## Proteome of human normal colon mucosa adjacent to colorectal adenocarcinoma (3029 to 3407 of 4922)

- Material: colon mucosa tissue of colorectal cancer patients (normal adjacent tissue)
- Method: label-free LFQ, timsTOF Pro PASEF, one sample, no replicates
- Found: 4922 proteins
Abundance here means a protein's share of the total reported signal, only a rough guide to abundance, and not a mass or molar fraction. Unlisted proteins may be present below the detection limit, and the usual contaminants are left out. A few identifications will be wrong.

3029. Retinol dehydrogenase 14 (RDH14) [21 ppm]
3030. Protein CASP (CUX1) [21 ppm]
3031. Importin subunit alpha-5 (KPNA1) [21 ppm]
3032. MYG1 exonuclease (MYG1) [21 ppm]
3033. GH3 domain-containing protein (GHDC) [21 ppm]
3034. Long-chain fatty acid transport protein 2 (SLC27A2) [21 ppm]
3035. Zinc finger protein 106 (ZNF106) [20 ppm]
3036. Transmembrane protein 176B (TMEM176B) [20 ppm]
3037. Large ribosomal subunit protein uL13m (MRPL13) [20 ppm]
3038. Gamma-tubulin complex component 3 (TUBGCP3) [20 ppm]
3039. Rab-like protein 6 (RABL6) [20 ppm]
3040. Target of Myb1 membrane trafficking protein (TOM1) [20 ppm]
3041. Polymerase delta-interacting protein 3 (POLDIP3) [20 ppm]
3042. SNARE-associated protein Snapin (SNAPIN) [20 ppm]
3043. GTP-binding protein Rheb (RHEB) [20 ppm]
3044. Cell adhesion molecule CEACAM1 (CEACAM1) [20 ppm]
3045. Alpha-globin transcription factor CP2 (TFCP2) [20 ppm]
3046. Transmembrane protein 119 (TMEM119) [20 ppm]
3047. Protein PRRC1 (PRRC1) [20 ppm]
3048. Protein mono-ADP-ribosyltransferase PARP14 (PARP14) [20 ppm]
3049. Ataxin-2-like protein (ATXN2L) [20 ppm]
3050. Transmembrane protein 33 (TMEM33) [20 ppm]
3051. cGMP-specific 3',5'-cyclic phosphodiesterase (PDE5A) [20 ppm]
3052. N-alpha-acetyltransferase 50 (NAA50) [20 ppm]
3053. Queuine tRNA-ribosyltransferase catalytic subunit 1 (QTRT1) [20 ppm]
3054. Ergosterol biosynthetic protein 28 homolog (ERG28) [20 ppm]
3055. Ras-related protein Rab-31 (RAB31) [20 ppm]
3056. Wings apart-like protein homolog (WAPL) [20 ppm]
3057. Esterase OVCA2 (OVCA2) [20 ppm]
3058. Heat shock factor-binding protein 1 (HSBP1) [20 ppm]
3059. Acyl-coenzyme A synthetase ACSM3, mitochondrial (ACSM3) [20 ppm]
3060. Deubiquitinating protein VCPIP1 (VCPIP1) [20 ppm]
3061. E3 ubiquitin-protein ligase TRIM21 (TRIM21) [20 ppm]
3062. Large ribosomal subunit protein bL20m (MRPL20) [20 ppm]
3063. Retinaldehyde dehydrogenase 3 (ALDH1A3) [20 ppm]
3064. E3 ubiquitin-protein ligase UBR1 (UBR1) [20 ppm]
3065. Chymotrypsin-C (CTRC) [20 ppm]
3066. Xaa-Arg dipeptidase (PM20D2) [20 ppm]
3067. Zinc finger protein-like 1 (ZFPL1) [20 ppm]
3068. Nucleoporin Nup37 (NUP37) [20 ppm]
3069. Amyloid-beta precursor protein (APP) [20 ppm]
3070. Alpha-ketoglutarate dehydrogenase component 4 (KGD4) [20 ppm]
3071. Carboxypeptidase B2 (CPB2) [20 ppm]
3072. RNA polymerase II-associated protein 3 (RPAP3) [20 ppm]
3073. Testis-expressed protein 264 (TEX264) [20 ppm]
3074. Large ribosomal subunit protein bL27m (MRPL27) [20 ppm]
3075. Mitochondrial import receptor subunit TOM34 (TOMM34) [20 ppm]
3076. Sulfite oxidase, mitochondrial (SUOX) [20 ppm]
3077. Large ribosomal subunit protein mL45 (MRPL45) [20 ppm]
3078. Prostacyclin synthase (PTGIS) [20 ppm]
3079. Ras GTPase-activating protein 1 (RASA1) [20 ppm]
3080. Cleavage stimulation factor subunit 1 (CSTF1) [20 ppm]
3081. Neurolysin, mitochondrial (NLN) [20 ppm]
3082. Regulator of microtubule dynamics protein 3 (RMDN3) [20 ppm]
3083. Small G protein signaling modulator 3 (SGSM3) [20 ppm]
3084. Protein enabled homolog (ENAH) [20 ppm]
3085. Polyunsaturated fatty acid 5-lipoxygenase (ALOX5) [20 ppm]
3086. Retinoblastoma-binding protein 5 (RBBP5) [20 ppm]
3087. COMM domain-containing protein 8 (COMMD8) [20 ppm]
3088. Interferon regulatory factor 6 (IRF6) [20 ppm]
3089. Serine/threonine-protein kinase 10 (STK10) [20 ppm]
3090. Ras-related protein Rab-9A (RAB9A) [19 ppm]
3091. Heat shock 70 kDa protein 14 (HSPA14) [19 ppm]
3092. 3-ketodihydrosphingosine reductase (KDSR) [19 ppm]
3093. 3-oxoacyl-[acyl-carrier-protein] synthase, mitochondrial (OXSM) [19 ppm]
3094. E3 ubiquitin-protein ligase RNF170 (RNF170) [19 ppm]
3095. Translation initiation factor IF-2, mitochondrial (MTIF2) [19 ppm]
3096. Lysophosphatidylcholine acyltransferase 1 (LPCAT1) [19 ppm]
3097. Phosphomevalonate kinase (PMVK) [19 ppm]
3098. Acyl-coenzyme A diphosphatase NUDT19 (NUDT19) [19 ppm]
3099. Large ribosomal subunit protein uL1m (MRPL1) [19 ppm]
3100. Hepatoma-derived growth factor-related protein 3 (HDGFL3) [19 ppm]
3101. Adhesion G protein-coupled receptor E5 (ADGRE5) [19 ppm]
3102. Hsp70-binding protein 1 (HSPBP1) [19 ppm]
3103. L-amino-acid oxidase (IL4I1) [19 ppm]
3104. Dedicator of cytokinesis protein 1 (DOCK1) [19 ppm]
3105. Exosome complex component RRP40 (EXOSC3) [19 ppm]
3106. Heat shock 70 kDa protein 13 (HSPA13) [19 ppm]
3107. Long-chain-fatty-acid--CoA ligase 4 (ACSL4) [19 ppm]
3108. TBC1 domain family member 9B (TBC1D9B) [19 ppm]
3109. Ketimine reductase mu-crystallin (CRYM) [19 ppm]
3110. Oxysterol-binding protein-related protein 8 (OSBPL8) [19 ppm]
3111. TBC1 domain family member 2B (TBC1D2B) [19 ppm]
3112. Nucleoporin Nup43 (NUP43) [19 ppm]
3113. Tyrosine-protein kinase JAK1 (JAK1) [19 ppm]
3114. Perilipin-1 (PLIN1) [19 ppm]
3115. Nicotinamide/nicotinic acid mononucleotide adenylyltransferase 1 (NMNAT1) [19 ppm]
3116. Glutamate--cysteine ligase regulatory subunit (GCLM) [19 ppm]
3117. CCR4-NOT transcription complex subunit 9 (CNOT9) [19 ppm]
3118. Protein jagunal homolog 1 (JAGN1) [19 ppm]
3119. AP-1 complex subunit mu-1 (AP1M1) [19 ppm]
3120. GPI-anchor transamidase (PIGK) [19 ppm]
3121. Cell adhesion molecule 1 (CADM1) [19 ppm]
3122. C2 domain-containing protein 5 (C2CD5) [19 ppm]
3123. Cytoplasmic FMR1-interacting protein 2 (CYFIP2) [19 ppm]
3124. Polypyrimidine tract-binding protein 3 (PTBP3) [19 ppm]
3125. Leucine-rich repeat flightless-interacting protein 2 (LRRFIP2) [19 ppm]
3126. Wolframin (WFS1) [19 ppm]
3127. Dihydroorotate dehydrogenase (quinone), mitochondrial (DHODH) [19 ppm]
3128. Endoplasmic reticulum-Golgi intermediate compartment protein 3 (ERGIC3) [19 ppm]
3129. Fructose-2,6-bisphosphatase TIGAR (TIGAR) [19 ppm]
3130. Vitamin K epoxide reductase complex subunit 1-like protein 1 (VKORC1L1) [19 ppm]
3131. Guanylate kinase (GUK1) [19 ppm]
3132. Ribose-5-phosphate isomerase (RPIA) [19 ppm]
3133. Acetyl-coenzyme A transporter 1 (SLC33A1) [19 ppm]
3134. Putative WAS protein family homolog 3 (WASH3P/WASH2P/WASHC1/…) [19 ppm]
3135. ATP-dependent RNA helicase SUPV3L1, mitochondrial (SUPV3L1) [19 ppm]
3136. Large ribosomal subunit protein mL64 (GADD45GIP1) [19 ppm]
3137. CB1 cannabinoid receptor-interacting protein 1 (CNRIP1) [19 ppm]
3138. Charged multivesicular body protein 5 (CHMP5) [19 ppm]
3139. 2'-5'-oligoadenylate synthase 2 (OAS2) [19 ppm]
3140. Inhibitor of nuclear factor kappa-B kinase-interacting protein (IKBIP) [19 ppm]
3141. Dedicator of cytokinesis protein 8 (DOCK8) [19 ppm]
3142. Spermatid perinuclear RNA-binding protein (STRBP) [19 ppm]
3143. Integrin beta-3 (ITGB3) [19 ppm]
3144. Malonyl-CoA-acyl carrier protein transacylase, mitochondrial (MCAT) [19 ppm]
3145. Ankyrin repeat and KH domain-containing protein 1 (ANKHD1) [19 ppm]
3146. NADH dehydrogenase [ubiquinone] 1 alpha subcomplex subunit 7 (NDUFA7) [19 ppm]
3147. Transportin-2 (TNPO2) [19 ppm]
3148. Vesicle transport protein SEC20 (BNIP1) [19 ppm]
3149. Choline/ethanolamine kinase (CHKB) [19 ppm]
3150. Protein phosphatase 1F (PPM1F) [19 ppm]
3151. DENN domain-containing protein 4C (DENND4C) [19 ppm]
3152. Cyclin-dependent kinase 11A (CDK11A/CDK11B) [19 ppm]
3153. G protein-coupled receptor kinase 5 (GRK5) [19 ppm]
3154. WD repeat-containing protein 18 (WDR18) [19 ppm]
3155. Nicastrin (NCSTN) [18 ppm]
3156. Serine hydrolase RBBP9 (RBBP9) [18 ppm]
3157. Small ribosomal subunit protein bS16m (MRPS16) [18 ppm]
3158. Calcium-transporting ATPase type 2C member 1 (ATP2C1) [18 ppm]
3159. Nucleolar protein 9 (NOP9) [18 ppm]
3160. Pescadillo homolog (PES1) [18 ppm]
3161. Heparan sulfate 2-O-sulfotransferase 1 (HS2ST1) [18 ppm]
3162. E3 ubiquitin-protein ligase CHIP (STUB1) [18 ppm]
3163. Arfaptin-2 (ARFIP2) [18 ppm]
3164. Glia maturation factor gamma (GMFG) [18 ppm]
3165. D-aminoacyl-tRNA deacylase 1 (DTD1) [18 ppm]
3166. SPATS2-like protein (SPATS2L) [18 ppm]
3167. Arf-GAP domain and FG repeat-containing protein 1 (AGFG1) [18 ppm]
3168. Iron-sulfur cluster assembly factor IBA57, mitochondrial (IBA57) [18 ppm]
3169. Mitochondrial Rho GTPase 1 (RHOT1) [18 ppm]
3170. Delta(24)-sterol reductase (DHCR24) [18 ppm]
3171. Vacuolar protein sorting-associated protein 11 homolog (VPS11) [18 ppm]
3172. Lysocardiolipin acyltransferase 1 (LCLAT1) [18 ppm]
3173. Calcium load-activated calcium channel (TMCO1) [18 ppm]
3174. Plasma membrane ascorbate-dependent reductase CYBRD1 (CYBRD1) [18 ppm]
3175. Neutral amino acid transporter A (SLC1A4) [18 ppm]
3176. DNA dC->dU-editing enzyme APOBEC-3C (APOBEC3C) [18 ppm]
3177. NADH dehydrogenase [ubiquinone] 1 alpha subcomplex assembly factor 4 (NDUFAF4) [18 ppm]
3178. Engulfment and cell motility protein 3 (ELMO3) [18 ppm]
3179. General transcription factor 3C polypeptide 1 (GTF3C1) [18 ppm]
3180. PCI domain-containing protein 2 (PCID2) [18 ppm]
3181. AP-3 complex subunit sigma-1 (AP3S1) [18 ppm]
3182. mRNA turnover protein 4 homolog (MRTO4) [18 ppm]
3183. Protein farnesyltransferase/geranylgeranyltransferase type-1 subunit alpha (FNTA) [18 ppm]
3184. Misshapen-like kinase 1 (MINK1/MAP4K4/TNIK) [18 ppm]
3185. A-kinase anchor protein 8 (AKAP8) [18 ppm]
3186. Alpha-synuclein (SNCA) [18 ppm]
3187. Ras-related protein Rab-13 (RAB13) [18 ppm]
3188. Cyclin-dependent kinase 1 (CDK1) [18 ppm]
3189. Myelin protein zero-like protein 1 (MPZL1) [18 ppm]
3190. Liprin-alpha-1 (PPFIA1) [18 ppm]
3191. Sphingomyelin phosphodiesterase 4 (SMPD4) [18 ppm]
3192. Protein OS-9 (OS9) [18 ppm]
3193. Protein FAM91A1 (FAM91A1) [18 ppm]
3194. Endoplasmic reticulum membrane protein complex subunit 7 (EMC7) [18 ppm]
3195. SPRY domain-containing protein 4 (SPRYD4) [18 ppm]
3196. Echinoderm microtubule-associated protein-like 1 (EML1) [18 ppm]
3197. Solute carrier family 67 member A1 (SLC67A1) [18 ppm]
3198. 2-oxoadipate dehydrogenase complex component E1 (DHTKD1) [18 ppm]
3199. NEDD8 ultimate buster 1 (NUB1) [18 ppm]
3200. ATP-dependent RNA helicase DDX50 (DDX50) [18 ppm]
3201. 2-oxoisovalerate dehydrogenase subunit beta, mitochondrial (BCKDHB) [18 ppm]
3202. NHL repeat-containing protein 3 (NHLRC3) [18 ppm]
3203. WD repeat-containing protein 3 (WDR3) [18 ppm]
3204. Polypeptide N-acetylgalactosaminyltransferase 5 (GALNT5) [18 ppm]
3205. SH2/SH3 adapter protein NCK1 (NCK1) [18 ppm]
3206. Nucleoporin NUP35 (NUP35) [18 ppm]
3207. Probable cysteine--tRNA ligase, mitochondrial (CARS2) [18 ppm]
3208. NADP-dependent malic enzyme (ME1) [18 ppm]
3209. Ketosamine-3-kinase (FN3KRP) [18 ppm]
3210. Ankyrin repeat and SAM domain-containing protein 4B (ANKS4B) [18 ppm]
3211. Coiled-coil domain-containing protein 93 (CCDC93) [18 ppm]
3212. Plasma alpha-L-fucosidase (FUCA2) [18 ppm]
3213. Transcription factor BTF3 (BTF3) [18 ppm]
3214. Huntingtin-interacting protein 1 (HIP1) [18 ppm]
3215. Pre-mRNA-splicing factor 38A (PRPF38A) [18 ppm]
3216. Protein Hikeshi (HIKESHI) [18 ppm]
3217. Mth938 domain-containing protein (AAMDC) [18 ppm]
3218. Immunity-related GTPase family Q protein (IRGQ) [18 ppm]
3219. WW domain-binding protein 11 (WBP11) [18 ppm]
3220. Lipid droplet-associated hydrolase (LDAH) [18 ppm]
3221. SWI/SNF-related matrix-associated actin-dependent regulator of chromatin subfamily D member 2 (SMARCD2) [18 ppm]
3222. Monocarboxylate transporter 4 (SLC16A3) [18 ppm]
3223. Helicase MOV-10 (MOV10) [18 ppm]
3224. Ephrin type-B receptor 3 (EPHB3) [18 ppm]
3225. Large ribosomal subunit protein mL39 (MRPL39) [17 ppm]
3226. Tyrosine-protein kinase BTK (BTK) [17 ppm]
3227. Alanine--tRNA ligase, mitochondrial (AARS2) [17 ppm]
3228. Small ribosomal subunit protein uS17m (MRPS17) [17 ppm]
3229. Phosphatidylinositol 5-phosphate 4-kinase type-2 gamma (PIP4K2C) [17 ppm]
3230. 28 kDa heat- and acid-stable phosphoprotein (PDAP1) [17 ppm]
3231. Unconventional myosin-IXb (MYO9B) [17 ppm]
3232. Vacuolar protein sorting-associated protein 18 homolog (VPS18) [17 ppm]
3233. Methylmalonic aciduria type A protein, mitochondrial (MMAA) [17 ppm]
3234. Structural maintenance of chromosomes flexible hinge domain-containing protein 1 (SMCHD1) [17 ppm]
3235. Small ribosomal subunit protein uS2m (MRPS2) [17 ppm]
3236. Threonine synthase-like 1 (THNSL1) [17 ppm]
3237. Exosome complex component RRP41 (EXOSC4) [17 ppm]
3238. Gamma-aminobutyric acid receptor-associated protein-like 2 (GABARAPL2) [17 ppm]
3239. Protein unc-13 homolog D (UNC13D) [17 ppm]
3240. Matrix-remodeling-associated protein 5 (MXRA5) [17 ppm]
3241. GRB10-interacting GYF protein 2 (GIGYF2) [17 ppm]
3242. N(6)-adenosine-methyltransferase catalytic subunit METTL3 (METTL3) [17 ppm]
3243. MARCKS-related protein (MARCKSL1) [17 ppm]
3244. Regenerating islet-derived protein 3-alpha (REG3A) [17 ppm]
3245. DNA mismatch repair protein Msh2 (MSH2) [17 ppm]
3246. Gem-associated protein 5 (GEMIN5) [17 ppm]
3247. Trafficking protein particle complex subunit 1 (TRAPPC1) [17 ppm]
3248. Alpha-1,3-mannosyl-glycoprotein 2-beta-N-acetylglucosaminyltransferase (MGAT1) [17 ppm]
3249. Methyl-CpG-binding protein 2 (MECP2) [17 ppm]
3250. CUGBP Elav-like family member 1 (CELF1) [17 ppm]
3251. Nucleoporin NUP188 (NUP188) [17 ppm]
3252. Mechanosensitive cation channel TMEM63B (TMEM63B) [17 ppm]
3253. Galectin-related protein (LGALSL) [17 ppm]
3254. Lymphocyte cytosolic protein 2 (LCP2) [17 ppm]
3255. Iron-sulfur cluster assembly enzyme ISCU (ISCU) [17 ppm]
3256. Methylthioribose-1-phosphate isomerase (MRI1) [17 ppm]
3257. Peroxisomal biogenesis factor 19 (PEX19) [17 ppm]
3258. Serine/threonine-protein kinase Nek7 (NEK7) [17 ppm]
3259. Large ribosomal subunit protein mL62 (MRPL58) [17 ppm]
3260. Vam6/Vps39-like protein (VPS39) [17 ppm]
3261. Bis(5'-adenosyl)-triphosphatase ENPP4 (ENPP4) [17 ppm]
3262. Ribosome biogenesis protein WDR12 (WDR12) [17 ppm]
3263. Transmembrane 9 superfamily member 1 (TM9SF1) [17 ppm]
3264. Protein O-glucosyltransferase 3 (POGLUT3) [17 ppm]
3265. Vacuolar protein sorting-associated protein 52 homolog (VPS52) [17 ppm]
3266. Formin-like protein 1 (FMNL1) [17 ppm]
3267. AMP deaminase 3 (AMPD3) [17 ppm]
3268. Rho GTPase-activating protein 45 (ARHGAP45) [17 ppm]
3269. Beta-1-syntrophin (SNTB1) [17 ppm]
3270. Methylglutaconyl-CoA hydratase, mitochondrial (AUH) [17 ppm]
3271. Sorting nexin-12 (SNX12) [17 ppm]
3272. TBC1 domain family member 4 (TBC1D4) [17 ppm]
3273. Large ribosomal subunit protein mL50 (MRPL50) [17 ppm]
3274. Transmembrane emp24 domain-containing protein 4 (TMED4) [17 ppm]
3275. ARF GTPase-activating protein GIT2 (GIT2) [17 ppm]
3276. Probable thioesterase PNKD (PNKD) [17 ppm]
3277. Selenoprotein M (SELENOM) [17 ppm]
3278. Ribosome biogenesis protein BRX1 homolog (BRIX1) [17 ppm]
3279. Serine/threonine-protein kinase N2 (PKN2) [17 ppm]
3280. Serine/threonine-protein kinase WNK1 (WNK1) [17 ppm]
3281. Queuosine 5'-phosphate N-glycosylase/hydrolase (QNG1) [17 ppm]
3282. Large ribosomal subunit protein uL15m (MRPL15) [17 ppm]
3283. Mitochondrial import inner membrane translocase subunit Tim23 (TIMM23/TIMM23B) [17 ppm]
3284. FERM, ARHGEF and pleckstrin domain-containing protein 2 (FARP2) [17 ppm]
3285. Integrin beta-6 (ITGB6) [17 ppm]
3286. Nuclear protein localization protein 4 homolog (NPLOC4) [17 ppm]
3287. Kinase D-interacting substrate of 220 kDa (KIDINS220) [16 ppm]
3288. Olfactomedin-like protein 3 (OLFML3) [16 ppm]
3289. Disks large-associated protein 4 (DLGAP4) [16 ppm]
3290. Serine protease HTRA2, mitochondrial (HTRA2) [16 ppm]
3291. Arf-GAP with Rho-GAP domain, ANK repeat and PH domain-containing protein 1 (ARAP1) [16 ppm]
3292. Inositol 1,4,5-triphosphate receptor associated 1 (IRAG1) [16 ppm]
3293. Retinoic acid receptor responder protein 2 (RARRES2) [16 ppm]
3294. Mitochondrial import inner membrane translocase subunit Tim8 B (TIMM8B) [16 ppm]
3295. Serine/threonine-protein kinase 4 (STK4) [16 ppm]
3296. Armadillo repeat-containing protein 8 (ARMC8) [16 ppm]
3297. Glycerol-3-phosphate phosphatase (PGP) [16 ppm]
3298. Angio-associated migratory cell protein (AAMP) [16 ppm]
3299. Protein 4.2 (EPB42) [16 ppm]
3300. Four and a half LIM domains protein 3 (FHL3) [16 ppm]
3301. Bax inhibitor 1 (TMBIM6) [16 ppm]
3302. Tubulin beta-4A chain (TUBB4A) [16 ppm]
3303. Amidophosphoribosyltransferase (PPAT) [16 ppm]
3304. Protein FAM107B (FAM107B) [16 ppm]
3305. Pleckstrin homology-like domain family B member 1 (PHLDB1) [16 ppm]
3306. FAST kinase domain-containing protein 2, mitochondrial (FASTKD2) [16 ppm]
3307. Actin-binding protein WASF2 (WASF2) [16 ppm]
3308. Phosphatidylinositol 3-kinase regulatory subunit alpha (PIK3R1) [16 ppm]
3309. Nuclear pore complex protein Nup50 (NUP50) [16 ppm]
3310. Metalloproteinase inhibitor 1 (TIMP1) [16 ppm]
3311. G-rich sequence factor 1 (GRSF1) [16 ppm]
3312. DnaJ homolog subfamily C member 5 (DNAJC5) [16 ppm]
3313. NADH-ubiquinone oxidoreductase chain 1 (MT-ND1) [16 ppm]
3314. Paralemmin-1 (PALM) [16 ppm]
3315. Single Ig IL-1-related receptor (SIGIRR) [16 ppm]
3316. P2X purinoceptor 4 (P2RX4) [16 ppm]
3317. ELKS/Rab6-interacting/CAST family member 1 (ERC1) [16 ppm]
3318. SAM and SH3 domain-containing protein 3 (SASH3) [16 ppm]
3319. Large ribosomal subunit protein mL66 (MRPS18A) [16 ppm]
3320. Synaptotagmin-like protein 2 (SYTL2) [16 ppm]
3321. Plexin-A2 (PLXNA2) [16 ppm]
3322. Muskelin (MKLN1) [16 ppm]
3323. Glucose 1,6-bisphosphate synthase (PGM2L1) [16 ppm]
3324. Immunoglobulin lambda variable 2-18 (IGLV2-18) [16 ppm]
3325. Translation initiation factor eIF2B subunit gamma (EIF2B3) [16 ppm]
3326. Alpha-1,2-mannosyltransferase ALG9 (ALG9) [16 ppm]
3327. Copper chaperone for superoxide dismutase (CCS) [16 ppm]
3328. Protein FAM114A2 (FAM114A2) [16 ppm]
3329. Phosducin-like protein 3 (PDCL3) [16 ppm]
3330. ADP-ribosylation factor GTPase-activating protein 3 (ARFGAP3) [16 ppm]
3331. Zinc finger protein 638 (ZNF638) [16 ppm]
3332. Butyrophilin subfamily 3 member A3 (BTN3A3) [16 ppm]
3333. CD166 antigen (ALCAM) [16 ppm]
3334. Large ribosomal subunit protein mL42 (MRPL42) [16 ppm]
3335. Ras-related protein Rab-12 (RAB12) [16 ppm]
3336. Importin subunit alpha-1 (KPNA2) [16 ppm]
3337. Reticulophagy regulator 3 (RETREG3) [16 ppm]
3338. Hepatoma-derived growth factor-related protein 2 (HDGFL2) [16 ppm]
3339. Dynein axonemal assembly factor 5 (DNAAF5) [16 ppm]
3340. Nuclear pore complex protein Nup153 (NUP153) [16 ppm]
3341. Cell growth-regulating nucleolar protein (LYAR) [16 ppm]
3342. Ras-related protein Rab-4B (RAB4B) [16 ppm]
3343. RNA-binding protein 10 (RBM10) [16 ppm]
3344. Deoxycytidine kinase (DCK) [16 ppm]
3345. Ribonucleoside-diphosphate reductase subunit M2 (RRM2) [16 ppm]
3346. Integrin alpha-3 (ITGA3) [16 ppm]
3347. Transmembrane protein 192 (TMEM192) [16 ppm]
3348. Ankyrin repeat and MYND domain-containing protein 2 (ANKMY2) [16 ppm]
3349. Diphosphoinositol polyphosphate phosphohydrolase NUDT4B (NUDT4B/NUDT4/NUDT11/…) [16 ppm]
3350. Lysosomal acid phosphatase (ACP2) [16 ppm]
3351. Sideroflexin-2 (SFXN2) [15 ppm]
3352. Zinc phosphodiesterase ELAC protein 2 (ELAC2) [15 ppm]
3353. Calcium uptake protein 1, mitochondrial (MICU1) [15 ppm]
3354. Disco-interacting protein 2 homolog B (DIP2B) [15 ppm]
3355. Mitochondrial intermembrane space import and assembly protein 40 (CHCHD4) [15 ppm]
3356. FHF complex subunit HOOK interacting protein 2A (FHIP2A) [15 ppm]
3357. Xanthine dehydrogenase/oxidase (XDH) [15 ppm]
3358. COMM domain-containing protein 9 (COMMD9) [15 ppm]
3359. Histone-arginine methyltransferase CARM1 (CARM1) [15 ppm]
3360. Caspase-8 (CASP8) [15 ppm]
3361. Tensin-3 (TNS3) [15 ppm]
3362. Mitochondrial potassium channel (CCDC51) [15 ppm]
3363. Phosphofurin acidic cluster sorting protein 1 (PACS1) [15 ppm]
3364. Signal transducing adapter molecule 1 (STAM) [15 ppm]
3365. Retinol dehydrogenase 13 (RDH13) [15 ppm]
3366. Serpin B8 (SERPINB8) [15 ppm]
3367. WD repeat-containing protein 36 (WDR36) [15 ppm]
3368. DBF4-type zinc finger-containing protein 2 (ZDBF2) [15 ppm]
3369. Enoyl-[acyl-carrier-protein] reductase, mitochondrial (MECR) [15 ppm]
3370. TATA element modulatory factor (TMF1) [15 ppm]
3371. Mitochondrial inner membrane m-AAA protease component paraplegin (SPG7) [15 ppm]
3372. Small ribosomal subunit protein bS6m (MRPS6) [15 ppm]
3373. ATP-dependent RNA helicase DHX29 (DHX29) [15 ppm]
3374. Nuclear receptor coactivator 5 (NCOA5) [15 ppm]
3375. HLA class II histocompatibility antigen, DQ alpha 2 chain (HLA-DQA2) [15 ppm]
3376. Evolutionarily conserved signaling intermediate in Toll pathway, mitochondrial (ECSIT) [15 ppm]
3377. HBS1-like protein (HBS1L) [15 ppm]
3378. 55 kDa erythrocyte membrane protein (MPP1) [15 ppm]
3379. EKC/KEOPS complex subunit TP53RK (TP53RK) [15 ppm]
3380. Glycogen [starch] synthase, muscle (GYS1) [15 ppm]
3381. Mucin-5AC (MUC5AC) [15 ppm]
3382. Protein C-mannosyl-transferase DPY19L1 (DPY19L1) [15 ppm]
3383. Zinc finger CCHC domain-containing protein 8 (ZCCHC8) [15 ppm]
3384. Signal recognition particle 19 kDa protein (SRP19) [15 ppm]
3385. Opioid growth factor receptor (OGFR) [15 ppm]
3386. SUN domain-containing protein 1 (SUN1) [15 ppm]
3387. SWI/SNF-related matrix-associated actin-dependent regulator of chromatin subfamily B member 1 (SMARCB1) [15 ppm]
3388. Centromere protein V (CENPV) [15 ppm]
3389. Signal-transducing adaptor protein 2 (STAP2) [15 ppm]
3390. Scaffold attachment factor B2 (SAFB2) [15 ppm]
3391. HEAT repeat-containing protein 3 (HEATR3) [15 ppm]
3392. Kinesin-like protein KIF2A (KIF2A) [15 ppm]
3393. 1-phosphatidylinositol 4,5-bisphosphate phosphodiesterase delta-3 (PLCD3) [15 ppm]
3394. Adiponectin (ADIPOQ) [15 ppm]
3395. GPI-anchor transamidase component PIGS (PIGS) [15 ppm]
3396. Reticulophagy regulator 2 (RETREG2) [15 ppm]
3397. Stromal membrane-associated protein 2 (SMAP2) [15 ppm]
3398. Bcl-2-associated transcription factor 1 (BCLAF1) [15 ppm]
3399. DNA-directed RNA polymerases I, II, and III subunit RPABC1 (POLR2E) [15 ppm]
3400. Prolyl 3-hydroxylase 1 (P3H1) [15 ppm]
3401. Ribulose-phosphate 3-epimerase (RPE/RPEL1) [15 ppm]
3402. Glycylpeptide N-tetradecanoyltransferase 1 (NMT1) [15 ppm]
3403. Mannosyl-oligosaccharide 1,2-alpha-mannosidase IA (MAN1A1) [15 ppm]
3404. Geranylgeranyl transferase type-2 subunit beta (RABGGTB) [15 ppm]
3405. Schlafen family member 5 (SLFN5) [15 ppm]
3406. U3 small nucleolar RNA-associated protein 15 homolog (UTP15) [15 ppm]
3407. Intersectin-2 (ITSN2) [15 ppm]